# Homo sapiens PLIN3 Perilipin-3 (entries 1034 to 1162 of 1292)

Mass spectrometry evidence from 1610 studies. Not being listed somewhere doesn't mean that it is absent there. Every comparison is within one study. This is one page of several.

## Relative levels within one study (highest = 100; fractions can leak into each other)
  SNU-387 cells 100, HLE cells 62, Hep3B cells 57, HLF cells 48, down to HuH-1 cells 13
  NCI-H1975 cells culture medium 100, NCI-H23 cells culture medium 34, NCI-H1437 cells culture medium 25
  NLF cells 100, SH-SY5Y cells 53, NBL-S cells 43
  SK-OV-3 cells 100, ES-2 cells 44, JHOC-5 cells 43, KURAMOCHI cells 34, down to NIH:OVCAR-3 cells 22
  fractions of neural stem cells: cytosol 100, whole 84, nucleus 26
  MOLM-16 cells 100, NOMO-1 cells 46, K562 cells 37
  fractions of MDA-MB-231 cells: blebbisomes 100, motile vesicles 91, large extracellular vesicles 69, small extracellular vesicles 49

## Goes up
  gefitinib (48 h) vs untreated, both with control siRNA — human A431 epidermoid carcinoma cells — 1.5× (n=3)
  doxycycline-induced EWSR1-FLI1 knockdown vs untreated — human A673 Ewing sarcoma cells with doxycycline-inducible EWSR1-FLI1 shRNA — 2.8× (n=3)
  adrenocortical tumour vs normal adrenal tissue — adrenal gland tissue from children — 1.7× (n=32)
  24 h after induction vs uninduced, both DMSO vehicle — chromatin fraction of human BLaER1 cells — 2× (n=3)
  triple-negative breast tumor vs matched adjacent non-tumor tissue — surgically resected breast tissue from patients with triple-negative breast cancer — 2× (n=9)
  SARS-CoV-2 infection (24 h) vs mock — human Calu-3 cells — 1.4× (n=3)
  doxycycline-induced EWSR1-FLI1 knockdown vs untreated — human EW-1 Ewing sarcoma cells with doxycycline-inducible EWSR1-FLI1 shRNA — 1.5× (n=3)
  neoplastic parenchyma vs histologically healthy acinar parenchyma — microdissected parenchymal regions of pancreas from pancreatic ductal adenocarcinoma patients — 1.6× (n=9)
  cerebral amyloid angiopathy vs non-demented controls (Braak 0-3) — frontal cortex tissue homogenates from human donors — 1.6× (n=5)
  NAA35 knockout vs wild type — human HAP1 cells — 3.4× (n=4)
  MRPS31 knockout vs wild type — human HEK293 cells — 3× (n=4)
  COX6B1 knockout vs wild type — human HEK293 cells — 2.3× (n=3)
  ATP5F1B knockout vs wild type — human HEK293 cells — 2.1× (n=3)
  SDHA knockout vs control — human HEK293 cells — 2.1× (n=3)
  MARCHF6 knockout vs non-targeting control — human HEK293T cells — 1.4× (n=3)
  day 12 of hepatogenic differentiation vs day 0 undifferentiated — human induced pluripotent stem cells undergoing hepatogenic differentiation — 2× (n=4)
  day 12 of HC3X differentiation vs day 0 undifferentiated — human induced pluripotent stem cells undergoing hepatogenic differentiation — 2.1× (n=4)
  serum-free substitute vs fetal bovine serum at seeding, 1 week culture — 3D spheroids of primary human hepatocytes — 1.6× (n=4)
  serum-free substitute vs fetal bovine serum at seeding, 2 weeks culture — 3D spheroids of primary human hepatocytes — 1.9× (n=4)
  serum-free substitute vs fetal bovine serum at seeding, 3 weeks culture — 3D spheroids of primary human hepatocytes — 1.7× (n=4)
  venetoclax-azacitidine resistant subline vs parental — human HL-60 acute myeloid leukemia cells — quantified only in resistant (n=4)
  sodium butyrate (0.5 mM, 5 days) vs undifferentiated — human HL-60 clone 15 cells — 1.6× (n=4)
  sodium butyrate plus IL-5 (5 days) vs undifferentiated — human HL-60 clone 15 cells — 1.6× (n=4)
  miR-940 overexpression vs control pre-miR transfection — human HT-1080 fibrosarcoma cells — 1.9× (n=4)
  PHD2 and GSTP1 double knockout vs control — human HT29 colorectal cancer cells — 1.5× (n=3)
  25 µM mitragynine (24 h) vs DMSO vehicle — human HT-29 colorectal adenocarcinoma cells — 1.6× (n=5)
  ionizing radiation-induced senescence vs proliferating cells — human hTERT RPE-1 retinal pigment epithelial cells — 2× (n=4)
  dengue virus 2 infection vs mock, in empty-vector control cells — human Huh7.5 hepatoma cells transduced with lentivirus — 1.6× (n=5)
  induced hepatocytes vs iPSCs, both control — induced hepatocytes differentiated from human iPSCs in culture vs human induced pluripotent stem cells — 4.3× (n=5)
  9 days of differentiation vs undifferentiated iPSCs — human iPSC-derived NGN2-induced glial-free excitatory neurons (igNeurons) differentiated from iPSCs — 1.8× (n=3)
  day 40 neurons vs undifferentiated iPSCs — human iPSC-derived NGN2-induced glial-free excitatory neurons (igNeurons) differentiated from iPSCs — 2.7× (n=3)
  iPSC-derived endothelial cells (day 21) vs undifferentiated iPSCs — human iPSC-derived endothelial cells vs human induced pluripotent stem cells — 4.2× (n=3)
  day 17 of differentiation vs day 0 — human induced pluripotent stem cells differentiated into keratinocytes in culture — 2.6× (n=5)
  day 4 of differentiation vs day 0 iPSCs — human Ff-I01 iPSCs differentiated into hepatocyte-like cells in 2D culture — 1.3× (n=2)
  day 21 of differentiation vs day 0 iPSCs — human Ff-I01 iPSCs differentiated into hepatocyte-like cells in 2D culture — 1.4× (n=3)
  apical-out suspension culture vs Matrigel culture, both in differentiation medium for 6 days — human jejunal enteroids derived from adult stem cells — 1.8× (n=4)
  ATP6V1E1 knockdown vs non-targeting control — lysosomes isolated by Lyso-IP from human K562 CRISPRi cells (total lysosomal extract) — 1.9× (n=3)
  chromophobe renal cell carcinoma tumour vs adjacent healthy kidney tissue — adjacent non-tumour kidney tissue from patients with chromophobe renal cell carcinoma — 1.8× (n=10)
  polyomavirus BK nephropathy vs stable graft function control — formalin-fixed paraffin-embedded kidney transplant biopsies from patients — 8.9× (n=5, technical repeats)
  differentiation day 3 (72 h) vs proliferating myoblasts (day -1) — immortalized human KM155C25 skeletal muscle satellite cells — 1.4× (n=3)
  differentiation day 4 (96 h) vs proliferating myoblasts (day -1) — immortalized human KM155C25 skeletal muscle satellite cells — 1.6× (n=3)
  10 nM R1881 vs ethanol vehicle — human LNCaP cells grown in charcoal-stripped serum medium — 1.6× (n=3)
  TGF-β1 (10 days) vs untreated — human MCF10A cells — 1.9× (n=2)
  palbociclib (7 days) vs DMSO, in serum-containing medium — human MDA-MB-231 breast cancer cells — 2× (n=2)
  palbociclib (7 days) vs DMSO, serum-free medium for the last 24 h — human MDA-MB-231 breast cancer cells — 1.9× (n=3)
  palbociclib (7 days) vs DMSO — serum-free culture medium of human MDA-MB-231 breast cancer cells — 1.5× (n=3)
  MDA-MB-231 triple-negative breast cancer cells vs non-tumorigenic MCF-10A cells — human MDA-MB-231 breast cancer cells vs human MCF-10A breast epithelial cells — 1.7× (n=9)
  doxycycline-induced EWSR1-FLI1 knockdown vs untreated — human MHH-ES-1 Ewing sarcoma cells with doxycycline-inducible EWSR1-FLI1 shRNA — 2.1× (n=3)
  PMA (96 h) vs untreated — human MO3.13 oligodendroglial cell line — 1.5× (n=3)
  PMA vs untreated — human MO3.13 oligodendroglial cell line — 1.9× (n=3)
  IGF1 supplementation vs none, day 8 of differentiation — primary human myotubes differentiated in culture from skeletal muscle myoblasts in serum-free medium — 1.6× (n=4)
  IGF1 supplementation vs none, day 9 of differentiation — primary human myotubes differentiated in culture from skeletal muscle myoblasts in serum-free medium — 1.6× (n=4)
  IGF1 supplementation vs none, day 10 of differentiation — primary human myotubes differentiated in culture from skeletal muscle myoblasts in serum-free medium — 1.5× (n=4)
  day 10 vs day 1 of differentiation, with IGF1 — primary human myotubes differentiated in culture from skeletal muscle myoblasts in serum-free medium — 1.8× (n=4)
  ALKAL2 (24 h) vs untreated — human NB1 neuroblastoma cells — 1.3× (n=2)
  neural progenitor cells vs pluripotent stem cells — neural progenitor cells differentiated from human induced pluripotent stem cells vs human induced pluripotent stem cells — 3.3× (n=6)
  day 120 vs day 40 in hSYN1::dTomato+ neurons — hSYN1::dTomato-positive cells FACS-sorted from telencephalic organoids grown from human H9 dual reporter stem cells — 1.4× (n=3)
  acinar cell carcinoma vs normal — formalin-fixed paraffin-embedded pancreas tissue from people — 1.9× (n=9)
  pancreatoblastoma vs normal — formalin-fixed paraffin-embedded pancreas tissue from people — 1.8× (n=9)
  pancreatic ductal adenocarcinoma vs normal — formalin-fixed paraffin-embedded pancreas tissue from people — 3.1× (n=9)
  PC3 prostate cancer cells vs benign RWPE-1 cells, both in MEM — human PC3 prostate cancer cells vs human RWPE-1 benign prostate epithelial cells — 2.5× (n=3)
  doxycycline-induced EWSR1-FLI1 knockdown vs untreated — human RD-ES Ewing sarcoma cells with doxycycline-inducible EWSR1-FLI1 shRNA — 2.2× (n=3)
  day 3 vs day 0 of neuronal induction, 2D culture — human ReNcell neural stem cells differentiated into neurons — 1.4× (n=2)
  day 8 vs day 0 of neuronal induction, 2D culture — human ReNcell neural stem cells differentiated into neurons — 1.7× (n=2)
  day 18 vs day 0 of neuronal induction, 2D culture — human ReNcell neural stem cells differentiated into neurons — 1.9× (n=2)
  48 h after enzymatic dissociation vs undissociated monolayer — human induced pluripotent stem cell-derived retinal pigment epithelium monolayers — 1.5× (n=3)
  palbociclib 6 days vs 2 days — human RPE1 cells arrested in G1 with palbociclib — 1.3× (n=3)
  palbociclib alone (enlarged) vs palbociclib plus Torin1 for 6 days — human RPE1 cells arrested in G1 with palbociclib — 1.4× (n=3)
  CTCF degradation by IAA (24 h) vs untreated — human SEM B-cell acute lymphoblastic leukemia cells carrying an auxin-inducible degron on CTCF — 1.3× (n=3)
  CTCF degradation by IAA (48 h) vs untreated — human SEM B-cell acute lymphoblastic leukemia cells carrying an auxin-inducible degron on CTCF — 1.7× (n=3)
  10-fold excess cysteine vs complete medium (24 h) — human SKBR3 cells — 1.5× (n=3)
  MZ1-resistant vs parental — human SUM159 breast cancer cells — 1.5× (n=4)
  SW620 vs SW480 cells — human SW620 colorectal adenocarcinoma cells vs human SW480 colorectal adenocarcinoma cells — 1.7× (n=3)
  semantic dementia vs non-demented controls — laser-microdissected grey matter of temporal cortex from human post-mortem brain — 1.5× (n=22)
  squamous cell carcinoma vs basal cell carcinoma — tumour interstitial fluid from human skin tumour biopsies — 1.7× (n=7)
  U266 EVs vs MM.1s EVs — extracellular vesicles from human U266 multiple myeloma cells vs extracellular vesicles from human MM.1s multiple myeloma cells — quantified only in U266 EVs (n=3)
  H2O2 (60 min) vs untreated — chromatin fraction of human U2OS cells — 1.9× (n=4)
  TBXT-inhibiting DARPin D4 vs control DARPin E3_5, both with IGFBP3 knockout — human UM-Chor1 chordoma cells expressing Cas9 — 1.6× (n=3)
  reconditioning with whole blood vs decellularized — tissue-engineered human veins — 3.1× (n=15)

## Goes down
  long-term zinc treatment vs untreated — human 22Rv1 prostate cancer cells — 1.5× (n=3)
  22Rv1 prostate cancer cells vs benign RWPE-1 cells, both in MEM — human 22Rv1 prostate cancer cells vs human RWPE-1 benign prostate epithelial cells — 2.8× (n=3)
  EBV infection (2 days) vs uninfected — primary B cells isolated from human peripheral blood and cultured — 1.8× (n=3)
  EBV infection (4 days) vs uninfected — primary B cells isolated from human peripheral blood and cultured — 2.4× (n=3)
  EBV infection (7 days) vs uninfected — primary B cells isolated from human peripheral blood and cultured — 1.8× (n=3)
  EBV infection (14 days) vs uninfected — primary B cells isolated from human peripheral blood and cultured — 1.6× (n=3)
  EBV infection (28 days) vs uninfected — primary B cells isolated from human peripheral blood and cultured — 1.4× (n=3)
  ARDS vs healthy control — sorted CD14++CD16- classical blood monocytes of adults — 3.2× (n=4)
  adipogenic differentiation (14 days) vs undifferentiated — human bone marrow-derived mesenchymal stromal cells expanded in culture — 3.7× (n=5)
  neurons vs neural progenitor cells — cortical neurons differentiated from human induced pluripotent stem cells vs neural progenitor cells differentiated from human induced pluripotent stem cells — 36× (n=6)
  cortical organoids (IDMA medium) vs undifferentiated iPSCs — 10-week cortical organoids differentiated from human induced pluripotent stem cells vs human induced pluripotent stem cells (UCLiOO017-A-1 line) — 2.7× (n=3)
  cortical organoids (BrainPhys medium) vs undifferentiated iPSCs — 10-week cortical organoids differentiated from human induced pluripotent stem cells vs human induced pluripotent stem cells (UCLiOO017-A-1 line) — 3× (n=3)
  14 days of differentiation (PBS) vs undifferentiated — human neural stem cells differentiated in culture for 14 days vs human neural stem cells in culture — 1.5× (n=3)
  90 days of differentiation vs undifferentiated stem cells — human neocortex-derived neuroepithelial stem cell cultures — 1.5× (n=3)
  Barrett's esophagus vs normal esophagus — esophageal biopsies from humans — 1.7× (n=5)
  invasive carcinoma vs FOXJ1-negative epithelium — laser-microdissected epithelial cells from human fallopian tube lesions and high-grade serous carcinoma — 2× (n=6)
  POMGNT1 knockout vs wild type — human HEK293T cells — 1.9× (n=5)
  MG132 vs DMSO in complete medium — human HEK293T cells — 3× (n=4)
  MG132 vs DMSO in cysteine-free medium — human HEK293T cells — 1.6× (n=4)
  HCMV infection (72 h) vs mock, in wild-type cells — human HFF-1 foreskin fibroblasts — 1.9× (n=4)
  HCMV infection (72 h) vs mock, in ZAP knockout cells — human HFF-1 foreskin fibroblasts — 1.7× (n=4)
  MG132 (from 2 h after infection) vs no MG132, in vaccinia virus infection at 12 h — human HFFF-TERT fibroblasts — 1.3× (n=3)
  Ngn2-induced neurons (18 days) vs hiPSCs — human hiPSC-derived Ngn2-induced neurons vs human hiPSCs — 2.7× (n=2)
  day 6 vs day 0 of neuronal differentiation — H9 human embryonic stem cells differentiating into induced neurons by NGN2 induction — 1.3× (n=2)
  day 8 vs day 0 of neuronal differentiation — H9 human embryonic stem cells differentiating into induced neurons by NGN2 induction — 1.5× (n=2)
  day 10 vs day 0 of neuronal differentiation — H9 human embryonic stem cells differentiating into induced neurons by NGN2 induction — 1.9× (n=2)
  day 12 vs day 0 of neuronal differentiation — H9 human embryonic stem cells differentiating into induced neurons by NGN2 induction — 2.5× (n=2)
  day 7 of neuronal induction vs undifferentiated iPSCs — human iPSC-derived cells carrying doxycycline-inducible NGN2, cultured feeder-free — 3.5× (n=3)
  day 14 of neuronal induction vs undifferentiated iPSCs — human iPSC-derived cells carrying doxycycline-inducible NGN2, cultured feeder-free — 4.6× (n=3)
  iPSC 201B7 vs parental dermal fibroblasts — human induced pluripotent stem cells 201B7 vs human dermal fibroblasts HDF1388 in culture — 5.6× (n=3)
  JC polyomavirus infection (day 21) vs mock infection — small extracellular vesicles from the supernatant of human iPSC-derived astrocytes — 1.6× (n=4)
  JC polyomavirus infection (day 28) vs mock infection — small extracellular vesicles from the supernatant of human iPSC-derived astrocytes — 1.6× (n=4)
  IFNγ plus LPS (48 h) vs untreated — macrophages differentiated from human induced pluripotent stem cells — 2× (n=3)
  IFNγ plus LPS vs IL-4 (48 h) — macrophages differentiated from human induced pluripotent stem cells — 1.9× (n=3)
  day 7 of neuronal differentiation vs undifferentiated iPSCs — human KOLF2.1J iPSCs differentiated into neurons in culture — 3.7× (n=5)
  day 10 of neuronal differentiation vs undifferentiated iPSCs — human KOLF2.1J iPSCs differentiated into neurons in culture — 5.1× (n=5)
  day 14 of neuronal differentiation vs undifferentiated iPSCs — human KOLF2.1J iPSCs differentiated into neurons in culture — 7.5× (n=5)
  day 21 of neuronal differentiation vs undifferentiated iPSCs — human KOLF2.1J iPSCs differentiated into neurons in culture — 10× (n=5)
  day 28 of neuronal differentiation vs undifferentiated iPSCs — human KOLF2.1J iPSCs differentiated into neurons in culture — 7.7× (n=5)
  day 5 vs day 0 of doxycycline-induced NGN3 differentiation — human NGN3-inducible iPSC-derived neurons (NGN3m line) differentiated in culture — 2.2× (n=3)
  day 5 vs day 3 of doxycycline-induced NGN3 differentiation — human NGN3-inducible iPSC-derived neurons (NGN3m line) differentiated in culture — 1.9× (n=3)
  HSV-1 (MOI 1, 5 days) vs mock infection — human iPSC-derived (KOLF2.1J) neurons differentiated for 21 days — quantified only in mock 5 d (n=3)
  day 7 of differentiation vs day 0 iPSCs — human Ff-I01 iPSCs differentiated into hepatocyte-like cells in 2D culture — 1.4× (n=3)